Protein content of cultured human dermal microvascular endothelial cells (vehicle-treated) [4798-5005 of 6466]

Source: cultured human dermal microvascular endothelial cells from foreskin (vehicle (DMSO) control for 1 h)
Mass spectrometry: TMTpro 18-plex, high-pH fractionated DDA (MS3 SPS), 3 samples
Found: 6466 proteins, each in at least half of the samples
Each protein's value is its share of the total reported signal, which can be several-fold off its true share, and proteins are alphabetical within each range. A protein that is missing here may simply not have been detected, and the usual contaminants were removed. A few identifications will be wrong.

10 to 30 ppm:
Protein AAR2 homolog (AAR2)
Type-1 angiotensin II receptor-associated protein (AGTRAP)
Adenosylhomocysteinase 3 (AHCYL2)
Adenylate kinase isoenzyme 6 (AK6)
A-kinase anchor protein 1, mitochondrial (AKAP1)
A-kinase anchor protein 17A (AKAP17A)
Alpha-1,3/1,6-mannosyltransferase ALG2 (ALG2)
Anaphase-promoting complex subunit 2 (ANAPC2)
Ankyrin repeat domain-containing protein 62 (ANKRD62)
AP-3 complex subunit mu-2 (AP3M2)
ADP-ribosylation factor-like protein 15 (ARL15)
Arylsulfatase A (ARSA)
Isoaspartyl peptidase/L-asparaginase (ASRGL1)
2-oxoisovalerate dehydrogenase subunit alpha, mitochondrial (BCKDHA)
Baculoviral IAP repeat-containing protein 5 (BIRC5)
Serine/threonine-protein kinase B-raf (BRAF)
Bromodomain-containing protein 7 (BRD7)
Uncharacterized protein C11orf98 (C11orf98)
Ashwin (C2orf49)
Coiled-coil domain-containing protein 102A (CCDC102A)
Cyclin-L2 (CCNL2)
Cyclin-T1 (CCNT1)
Vacuolar fusion protein CCZ1 homolog B (CCZ1B)
CD151 antigen (CD151)
Platelet glycoprotein 4 (CD36)
Membrane cofactor protein (CD46)
CD63 antigen (CD63)
CD82 antigen (CD82)
Centromere protein H (CENPH)
Centrosomal protein of 55 kDa (CEP55)
Carbohydrate sulfotransferase 12 (CHST12)
Calsyntenin-1 (CLSTN1)
Metal transporter CNNM3 (CNNM3)
CCR4-NOT transcription complex subunit 7 (CNOT7)
Collagen alpha-1(XIII) chain (COL13A1)
Collectin-12 (COLEC12)
COMM domain-containing protein 5 (COMMD5)
Cystatin-C (CST3)
Cullin-7 (CUL7)
Aspartate--tRNA ligase, mitochondrial (DARS2)
DDB1- and CUL4-associated factor 13 (DCAF13)
dCTP pyrophosphatase 1 (DCTPP1)
DCN1-like protein 5 (DCUN1D5)
ATP-dependent RNA helicase DDX55 (DDX55)
Derlin-1 (DERL1)
Decreased expression in renal and prostate cancer protein (DERPC)
Putative pre-mRNA-splicing factor ATP-dependent RNA helicase DHX32 (DHX32)
Divergent protein kinase domain 2B (DIPK2B)
Aspartyl aminopeptidase (DNPEP)
Enoyl-CoA delta isomerase 1, mitochondrial (ECI1)
Ephrin-B2 (EFNB2)
RNA polymerase II elongation factor ELL (ELL)
ER membrane protein complex subunit 8 (EMC8)
E1A-binding protein p400 (EP400)
Ectopic P granules protein 5 homolog (EPG5)
Protein FAM162A (FAM162A)
Uncharacterized protein FAM241A (FAM241A)
Tyrosine-protein kinase Fer (FER)
FLYWCH family member 2 (FLYWCH2)
Tyrosine-protein kinase Fyn (FYN)
Gamma-aminobutyric acid receptor-associated protein-like 2 (GABARAPL2)
N-acetylgalactosamine kinase (GALK2)
GH3 domain-containing protein (GHDC)
DNA replication complex GINS protein PSF3 (GINS3)
Guanine nucleotide-binding protein subunit beta-4 (GNB4)
G patch domain-containing protein 4 (GPATCH4)
Glutathione S-transferase Mu 1 (GSTM1)
Histidine--tRNA ligase, mitochondrial (HARS2)
HCLS1-associated protein X-1 (HAX1)
Helicase-like transcription factor (HLTF)
BLOC-2 complex member HPS6 (HPS6)
Heat shock-related 70 kDa protein 2 (HSPA2)
HSPB1-associated protein 1 (HSPBAP1)
Checkpoint protein HUS1 (HUS1)
Isoamyl acetate-hydrolyzing esterase 1 homolog (IAH1)
Intraflagellar transport protein 140 homolog (IFT140)
Inositol polyphosphate-5-phosphatase A (INPP5A)
Integrator complex subunit 2 (INTS2)
Interferon regulatory factor 2 (IRF2)
Krev interaction trapped protein 1 (KRIT1)
L-2-hydroxyglutarate dehydrogenase, mitochondrial (L2HGDH)
EKC/KEOPS complex subunit LAGE3 (LAGE3)
Low-density lipoprotein receptor (LDLR)
Lysosomal cobalamin transport escort protein LMBD1 (LMBRD1)
Lon protease homolog 2, peroxisomal (LONP2)
U6 snRNA-associated Sm-like protein LSm1 (LSM1)
Macoilin (MACO1)
Transcription factor MafF (MAFF)
Mitogen-activated protein kinase 13 (MAPK13)
MAU2 chromatid cohesion factor homolog (MAU2)
Mediator of RNA polymerase II transcription subunit 22 (MED22)
Mediator of RNA polymerase II transcription subunit 4 (MED4)
Menin (MEN1)
Hepatocyte growth factor receptor (MET)
Methylated-DNA--protein-cysteine methyltransferase (MGMT)
Mitotic deacetylase-associated SANT domain protein (MIDEAS)
Macrophage migration inhibitory factor (MIF)
MORF4 family-associated protein 1 (MRFAP1)
Small ribosomal subunit protein uS2m (MRPS2)
Large ribosomal subunit protein mL65 (MRPS30)
Phosphatidylinositol-3,5-bisphosphate 3-phosphatase MTMR14 (MTMR14)
Serine/threonine-protein kinase Nek3 (NEK3)
Neurofibromin (NF1)
NF-kappa-B inhibitor epsilon (NFKBIE)
Peptide-N(4)-(N-acetyl-beta-glucosaminyl)asparagine amidase (NGLY1)
Nucleolar protein 8 (NOL8)
Protein N-terminal asparagine amidohydrolase (NTAN1)
Kinetochore protein Nuf2 (NUF2)
2'-5'-oligoadenylate synthase 3 (OAS3)
Oligophrenin-1 (OPHN1)
ORM1-like protein 2 (ORMDL2)
tRNA N6-adenosine threonylcarbamoyltransferase, mitochondrial (OSGEPL1)
Protein kinase C and casein kinase substrate in neurons protein 3 (PACSIN3)
Protein mono-ADP-ribosyltransferase PARP10 (PARP10)
Lymphokine-activated killer T-cell-originated protein kinase (PBK)
Myomegalin (PDE4DIP)
Peroxisomal membrane protein 11B (PEX11B)
Membrane-associated progesterone receptor component 1 (PGRMC1)
Phosphatase and actin regulator 2 (PHACTR2)
Phosphorylase b kinase regulatory subunit alpha, skeletal muscle isoform (PHKA1)
PRKCA-binding protein (PICK1)
Phosphatidylinositol 4,5-bisphosphate 3-kinase catalytic subunit beta isoform (PIK3CB)
Phosphatidylinositol 3-kinase regulatory subunit alpha (PIK3R1)
Phosphatidylinositol 4-phosphate 5-kinase type-1 gamma (PIP5K1C)
Cytosolic phospholipase A2 gamma (PLA2G4C)
PMS1 protein homolog 1 (PMS1)
Arginine/serine-rich protein PNISR (PNISR)
DNA polymerase epsilon subunit 4 (POLE4)
DNA-directed RNA polymerase III subunit RPC4 (POLR3D)
Periplakin (PPL)
Protein phosphatase 1 regulatory inhibitor subunit 16B (PPP1R16B)
Pre-mRNA-splicing factor 18 (PRPF18)
Proline-rich protein 14 (PRR14)
Protein tyrosine phosphatase type IVA 2 (PTP4A2)
PX domain-containing protein kinase-like protein (PXK)
Dihydropteridine reductase (QDPR)
RNA-binding protein 33 (RBM33)
RNA-binding protein 42 (RBM42)
REST corepressor 3 (RCOR3)
RalBP1-associated Eps domain-containing protein 1 (REPS1)
Reticulophagy regulator 2 (RETREG2)
Mitochondrial Rho GTPase 1 (RHOT1)
Ras and Rab interactor 3 (RIN3)
Ribosomal oxygenase 2 (RIOX2)
Ribonuclease P protein subunit p40 (RPP40)
Ribosomal protein S6 kinase alpha-4 (RPS6KA4)
Ribosomal protein S6 kinase delta-1 (RPS6KC1)
RNA polymerase I-specific transcription initiation factor RRN3 (RRN3)
RING finger and SPRY domain-containing protein 1 (RSPRY1)
Protein Smaug homolog 2 (SAMD4B)
O-phosphoseryl-tRNA(Sec) selenium transferase (SEPSECS)
Sideroflexin-2 (SFXN2)
SH3 domain and tetratricopeptide repeat-containing protein 1 (SH3TC1)
Sedoheptulokinase (SHPK)
Paired amphipathic helix protein Sin3b (SIN3B)
Excitatory amino acid transporter 3 (SLC1A1)
Solute carrier family 25 member 35 (SLC25A35)
Equilibrative nucleobase transporter 1 (SLC43A3)
Anion exchange protein 2 (SLC4A2)
Mothers against decapentaplegic homolog 2 (SMAD2)
Stromal membrane-associated protein 2 (SMAP2)
SWI/SNF-related matrix-associated actin-dependent regulator of chromatin subfamily D member 2 (SMARCD2)
Nonsense-mediated mRNA decay factor SMG7 (SMG7)
Sorting nexin-16 (SNX16)
Steroid receptor RNA activator 1 (SRA1)
Proto-oncogene tyrosine-protein kinase Src (SRC)
Suppressor of tumorigenicity 7 protein (ST7)
StAR-related lipid transfer protein 3 (STARD3)
Transforming acidic coiled-coil-containing protein 2 (TACC2)
Tumor-associated calcium signal transducer 2 (TACSTD2)
Transcription initiation factor TFIID subunit 2 (TAF2)
RISC-loading complex subunit TARBP2 (TARBP2)
Threonine--tRNA ligase, mitochondrial (TARS2)
TBC1 domain family member 24 (TBC1D24)
TATA box-binding protein-like 1 (TBPL1)
Transcription factor E2-alpha (TCF3)
Dimethyladenosine transferase 2, mitochondrial (TFB2M)
Transcription factor E3 (TFE3)
Tuftelin-interacting protein 11 (TFIP11)
Metalloproteinase inhibitor 3 (TIMP3)
Thymidine kinase, cytosolic (TK1)
Complex I assembly factor TMEM126B, mitochondrial (TMEM126B)
Transmembrane protein 181 (TMEM181)
Transmembrane protein 184B (TMEM184B)
Transmembrane protein 184C (TMEM184C)
Tumor necrosis factor alpha-induced protein 8-like protein 1 (TNFAIP8L1)
Tumor necrosis factor ligand superfamily member 10 (TNFSF10)
Mitochondrial import receptor subunit TOM20 homolog (TOMM20)
Mitochondrial import receptor subunit TOM5 homolog (TOMM5)
Tripartite motif-containing protein 44 (TRIM44)
E3 ubiquitin-protein ligase TRIM65 (TRIM65)
tRNA (adenine(58)-N(1))-methyltransferase non-catalytic subunit TRM6 (TRMT6)
tRNA (adenine(58)-N(1))-methyltransferase, mitochondrial (TRMT61B)
tRNA 2'-phosphotransferase 1 (TRPT1)
Pseudouridylate synthase TRUB1 (TRUB1)
Tuberin (TSC2)
Tetraspanin-4 (TSPAN4)
Gamma-tubulin complex component 6 (TUBGCP6)
Thymidylate synthase (TYMS)
Vezatin (VEZT)
WD repeat domain phosphoinositide-interacting protein 4 (WDR45)
Protein yippee-like 5 (YPEL5)
Zinc finger CCCH domain-containing protein 13 (ZC3H13)
AN1-type zinc finger protein 6 (ZFAND6)
Zinc finger C3H1 domain-containing protein (ZFC3H1)
Zinc finger matrin-type protein 2 (ZMAT2)
Zinc finger protein 592 (ZNF592)
Zinc finger protein 618 (ZNF618)